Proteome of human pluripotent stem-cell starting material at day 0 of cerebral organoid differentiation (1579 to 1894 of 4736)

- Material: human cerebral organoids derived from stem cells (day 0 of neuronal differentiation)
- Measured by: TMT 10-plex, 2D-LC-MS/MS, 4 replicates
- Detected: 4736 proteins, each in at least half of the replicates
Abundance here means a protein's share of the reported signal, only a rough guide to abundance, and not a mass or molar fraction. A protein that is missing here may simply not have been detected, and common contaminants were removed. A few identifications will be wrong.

| gene | abundance (ppm) | seen in |
| --- | --- | --- |
| RER1 | 88 | 4/4 |
| FAHD1 | 88 | 4/4 |
| RABGAP1 | 88 | 4/4 |
| GMFB | 87 | 4/4 |
| ATL1 | 87 | 4/4 |
| PPIG | 87 | 4/4 |
| RALGAPB | 87 | 4/4 |
| BASP1 | 87 | 4/4 |
| PTK7 | 87 | 4/4 |
| SMPDL3B | 87 | 4/4 |
| NDUFB4 | 87 | 4/4 |
| PFDN2 | 87 | 4/4 |
| ATP5MJ | 87 | 3/4 |
| MSMO1 | 87 | 4/4 |
| UQCRQ | 86 | 4/4 |
| PPP3CB | 86 | 4/4 |
| TBCE | 86 | 4/4 |
| PKN1 | 86 | 4/4 |
| AARSD1 | 86 | 4/4 |
| CORO1B | 86 | 4/4 |
| NDUFA11 | 86 | 4/4 |
| PIGT | 86 | 4/4 |
| ELOC | 85 | 4/4 |
| DNAJC3 | 85 | 4/4 |
| CRNKL1 | 85 | 4/4 |
| PALM | 85 | 4/4 |
| ADSS2 | 85 | 4/4 |
| NDUFB5 | 85 | 4/4 |
| CLASP2 | 85 | 4/4 |
| HSDL2 | 84 | 4/4 |
| TEX10 | 84 | 4/4 |
| UTP20 | 84 | 4/4 |
| VPS45 | 84 | 4/4 |
| NDUFA5 | 84 | 4/4 |
| PPP2R2A | 84 | 4/4 |
| FTSJ3 | 84 | 4/4 |
| PPP4R3A | 84 | 4/4 |
| DRG2 | 84 | 4/4 |
| CDK11B/CDK11A | 84 | 4/4 |
| AP1M1 | 84 | 4/4 |
| CUL1 | 84 | 4/4 |
| FIP1L1 | 83 | 4/4 |
| LNPK | 83 | 4/4 |
| MFAP1 | 83 | 4/4 |
| EXOC7 | 83 | 4/4 |
| MGST3 | 83 | 4/4 |
| RAP1GDS1 | 83 | 4/4 |
| CPSF2 | 83 | 4/4 |
| ZNF207 | 83 | 4/4 |
| EIF3G | 82 | 4/4 |
| SORD | 82 | 4/4 |
| CSTF2 | 82 | 4/4 |
| RPS21 | 82 | 4/4 |
| CYB5B | 82 | 4/4 |
| NCAPD2 | 82 | 4/4 |
| DNAJC5 | 82 | 4/4 |
| TKFC | 81 | 4/4 |
| PPP5C | 81 | 4/4 |
| HRAS | 81 | 4/4 |
| MAP1A | 81 | 4/4 |
| UQCC2 | 81 | 3/4 |
| HSPA4L | 81 | 4/4 |
| NUP85 | 81 | 4/4 |
| GATM | 81 | 4/4 |
| KHDRBS3 | 81 | 4/4 |
| LANCL1 | 81 | 4/4 |
| ERLIN1 | 80 | 4/4 |
| ITPA | 80 | 4/4 |
| TOR1AIP1 | 80 | 4/4 |
| DNAJC7 | 80 | 4/4 |
| DAG1 | 80 | 4/4 |
| SRI | 80 | 4/4 |
| PLCG1 | 80 | 4/4 |
| DSP | 80 | 3/4 |
| MRPS22 | 80 | 4/4 |
| AP2S1 | 79 | 4/4 |
| SEC61A1 | 79 | 4/4 |
| TUBB4A | 79 | 4/4 |
| DCTN3 | 79 | 4/4 |
| MRPL17 | 79 | 4/4 |
| EXOSC10 | 79 | 4/4 |
| VAC14 | 79 | 4/4 |
| MTPN | 79 | 4/4 |
| PRPF38B | 79 | 4/4 |
| PRKAR2A | 79 | 4/4 |
| RAB3D | 79 | 4/4 |
| PEX14 | 79 | 4/4 |
| PFDN1 | 79 | 4/4 |
| MBD3 | 79 | 4/4 |
| CSTF3 | 78 | 4/4 |
| NRM | 78 | 4/4 |
| CLASP1 | 78 | 4/4 |
| UBE3A | 78 | 4/4 |
| MTMR9 | 78 | 4/4 |
| SMPD4 | 78 | 4/4 |
| ATP5F1EP2/ATP5F1E | 78 | 4/4 |
| MRPL45 | 78 | 4/4 |
| IGSF3 | 78 | 4/4 |
| CNTFR | 78 | 4/4 |
| H1-0 | 78 | 3/4 |
| TRNT1 | 78 | 4/4 |
| PON2 | 78 | 4/4 |
| CTBP2 | 78 | 4/4 |
| PTDSS1 | 78 | 4/4 |
| VSNL1 | 78 | 4/4 |
| ANXA7 | 78 | 4/4 |
| ATP6AP1 | 77 | 4/4 |
| MTPAP | 77 | 4/4 |
| BCAS2 | 77 | 4/4 |
| ILVBL | 77 | 4/4 |
| GLS | 77 | 4/4 |
| ZMYND8 | 77 | 4/4 |
| CNN2 | 77 | 4/4 |
| ADNP | 77 | 4/4 |
| MRPL16 | 77 | 4/4 |
| NAGK | 77 | 4/4 |
| SRPRA | 77 | 4/4 |
| TUBG1/TUBG2 | 77 | 4/4 |
| PELO | 76 | 4/4 |
| NXN | 76 | 4/4 |
| TXNRD1 | 76 | 4/4 |
| GOLM1 | 76 | 3/4 |
| BYSL | 76 | 4/4 |
| FDPS | 76 | 4/4 |
| MEX3A | 76 | 4/4 |
| UTP15 | 76 | 4/4 |
| SMARCB1 | 76 | 4/4 |
| WIZ | 76 | 4/4 |
| ASAH1 | 76 | 4/4 |
| SLC39A6 | 76 | 4/4 |
| NUDT11 | 75 | 4/4 |
| MESD | 75 | 4/4 |
| GDAP1 | 75 | 4/4 |
| CTDSPL2 | 75 | 4/4 |
| MRPS11 | 75 | 4/4 |
| POLDIP3 | 75 | 4/4 |
| FARP1 | 75 | 4/4 |
| LSM6 | 75 | 4/4 |
| ARHGAP35 | 75 | 4/4 |
| SPTLC1 | 75 | 4/4 |
| EIF4B | 75 | 4/4 |
| PFDN6 | 75 | 4/4 |
| CALD1 | 74 | 4/4 |
| PPP1R7 | 74 | 4/4 |
| SAMHD1 | 74 | 4/4 |
| IMP4 | 74 | 4/4 |
| CRK | 74 | 4/4 |
| PIGU | 74 | 4/4 |
| JAGN1 | 74 | 4/4 |
| SARM1 | 74 | 4/4 |
| AUP1 | 74 | 4/4 |
| MRPL10 | 74 | 4/4 |
| SOD2 | 74 | 4/4 |
| STAU1 | 74 | 4/4 |
| HNRNPH2 | 74 | 4/4 |
| GNL1 | 74 | 4/4 |
| TXN2 | 74 | 4/4 |
| ELP2 | 73 | 4/4 |
| APP | 73 | 4/4 |
| TIPRL | 73 | 4/4 |
| TM9SF3 | 73 | 4/4 |
| GLRX5 | 73 | 4/4 |
| CNPY3 | 73 | 4/4 |
| RMDN1 | 73 | 4/4 |
| ARID2 | 73 | 4/4 |
| IDI1 | 73 | 4/4 |
| JUP | 73 | 4/4 |
| IDH3B | 72 | 4/4 |
| QDPR | 72 | 4/4 |
| POLR2J/POLR2J3/POLR2J2 | 72 | 4/4 |
| DHRS7 | 72 | 4/4 |
| ATXN2L | 72 | 4/4 |
| NOL11 | 72 | 4/4 |
| CHD7 | 72 | 4/4 |
| SEPTIN5 | 72 | 4/4 |
| TBRG4 | 71 | 4/4 |
| YARS2 | 71 | 4/4 |
| M0QYT0 | 71 | 4/4 |
| CORO1A | 71 | 4/4 |
| IRGQ | 71 | 4/4 |
| TFCP2 | 71 | 4/4 |
| GTPBP4 | 71 | 4/4 |
| FKBP2 | 71 | 4/4 |
| TMEM30A | 71 | 4/4 |
| KGD4 | 70 | 4/4 |
| PSMB6 | 70 | 4/4 |
| VASP | 70 | 3/4 |
| SYT1 | 70 | 4/4 |
| ZNF512 | 70 | 4/4 |
| NBAS | 70 | 4/4 |
| VTA1 | 70 | 4/4 |
| RAB5C | 70 | 4/4 |
| SHTN1 | 70 | 4/4 |
| DDX41 | 70 | 4/4 |
| YTHDC1 | 70 | 4/4 |
| NAA10 | 70 | 4/4 |
| USP47 | 70 | 4/4 |
| UBA3 | 70 | 4/4 |
| PBDC1 | 70 | 4/4 |
| PDCD5 | 70 | 4/4 |
| SBDS | 70 | 4/4 |
| MFN2 | 69 | 4/4 |
| TMEM65 | 69 | 4/4 |
| MYG1 | 69 | 4/4 |
| NRBP1 | 69 | 4/4 |
| EHD1 | 69 | 4/4 |
| CSNK1D/CSNK1E | 69 | 4/4 |
| HPCAL1/HPCA | 69 | 4/4 |
| PIN1 | 69 | 4/4 |
| NAPG | 69 | 4/4 |
| DDX39A | 69 | 4/4 |
| PRAF2 | 69 | 4/4 |
| GNAZ | 68 | 4/4 |
| PSMB4 | 68 | 4/4 |
| CD81 | 68 | 4/4 |
| UHRF1 | 68 | 4/4 |
| VPS4A | 68 | 4/4 |
| GPC2 | 68 | 4/4 |
| PALS2 | 68 | 4/4 |
| FLII | 68 | 4/4 |
| TIMM9 | 68 | 4/4 |
| COPZ1 | 68 | 4/4 |
| AP1B1 | 68 | 4/4 |
| CSNK1A1 | 68 | 4/4 |
| MKI67 | 68 | 4/4 |
| PRKCA | 67 | 4/4 |
| GSK3A | 67 | 4/4 |
| DNAJC9 | 67 | 4/4 |
| FAF2 | 67 | 4/4 |
| ALG9 | 67 | 4/4 |
| FAM98B | 67 | 4/4 |
| ATP6V1C1 | 67 | 4/4 |
| CAMK2G | 67 | 4/4 |
| POLR2G | 67 | 4/4 |
| S100A13 | 67 | 4/4 |
| PYCR2 | 67 | 4/4 |
| DST | 67 | 4/4 |
| RP2 | 67 | 4/4 |
| ARPC5L | 67 | 4/4 |
| PDAP1 | 67 | 4/4 |
| DIS3 | 67 | 4/4 |
| ITGAV | 67 | 3/4 |
| ATL3 | 67 | 4/4 |
| ASH2L | 66 | 4/4 |
| TRIM33 | 66 | 4/4 |
| ALPL | 66 | 4/4 |
| NUP88 | 66 | 4/4 |
| TMEM214 | 66 | 4/4 |
| DCC | 66 | 4/4 |
| STXBP3 | 66 | 4/4 |
| DYNLRB1 | 66 | 4/4 |
| LMAN2L | 66 | 4/4 |
| MTCL3 | 66 | 4/4 |
| RABL3 | 66 | 4/4 |
| FANCI | 66 | 4/4 |
| NSD2 | 66 | 4/4 |
| FAHD2A | 66 | 4/4 |
| PRKAR1A | 66 | 4/4 |
| COPS8 | 66 | 4/4 |
| ARPC5 | 65 | 4/4 |
| CPD | 65 | 4/4 |
| MRPL4 | 64 | 4/4 |
| PDS5A | 64 | 4/4 |
| NPLOC4 | 64 | 4/4 |
| ADAM10 | 64 | 4/4 |
| SART1 | 64 | 4/4 |
| SYNJ2BP | 64 | 4/4 |
| SCD5 | 64 | 4/4 |
| MRPL9 | 64 | 4/4 |
| MARK3 | 64 | 4/4 |
| ZCCHC3 | 64 | 4/4 |
| BANF1 | 64 | 4/4 |
| GSTO1 | 64 | 4/4 |
| HBS1L | 64 | 4/4 |
| LYPLA2 | 64 | 4/4 |
| MDC1 | 64 | 4/4 |
| ACAD9 | 64 | 3/4 |
| TCOF1 | 64 | 4/4 |
| VAMP2 | 64 | 4/4 |
| ABCF1 | 63 | 4/4 |
| LSM8 | 63 | 4/4 |
| FADS1 | 63 | 4/4 |
| HGS | 63 | 4/4 |
| HINT3 | 63 | 4/4 |
| MAPRE2 | 63 | 4/4 |
| CFL2 | 63 | 4/4 |
| CMTR1 | 63 | 4/4 |
| DCAF7 | 63 | 4/4 |
| UBR5 | 63 | 4/4 |
| PRUNE1 | 62 | 4/4 |
| PGM3 | 62 | 4/4 |
| DCXR | 62 | 4/4 |
| TMX4 | 62 | 4/4 |
| ZNF326 | 62 | 4/4 |
| CHMP4B | 62 | 4/4 |
| ZMYM4 | 62 | 4/4 |
| SNX27 | 62 | 4/4 |
| ARVCF | 62 | 4/4 |
| GRID2 | 62 | 3/4 |
| ADK | 62 | 4/4 |
| GORASP2 | 62 | 4/4 |
| DHX36 | 62 | 4/4 |
| EDC4 | 62 | 4/4 |
| KPNA3 | 62 | 4/4 |
| PLBD2 | 61 | 4/4 |
| TNC | 61 | 4/4 |
| CDC37 | 61 | 4/4 |
| ATP5ME | 61 | 4/4 |
| MRPS27 | 61 | 4/4 |
| RAB21 | 61 | 4/4 |
| PIP4K2B | 61 | 4/4 |
| DRG1 | 61 | 4/4 |
| NEO1 | 61 | 4/4 |
| CRIP2 | 61 | 4/4 |
| HTATSF1 | 61 | 4/4 |
| KIF2C | 61 | 4/4 |